## Neuromedin-U (Nmu), Mus musculus

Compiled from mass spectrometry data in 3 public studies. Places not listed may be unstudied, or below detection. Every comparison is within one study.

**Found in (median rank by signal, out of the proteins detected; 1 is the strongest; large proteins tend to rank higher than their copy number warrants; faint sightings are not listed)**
- colon; no. 5200 of 8800 (1 study)
- intestine; no. 5200 of 8000 (1 study)

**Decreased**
- decellularized extracellular matrix of colon from mice | DSS colitis day 38 vs healthy | 7.2x (n=5)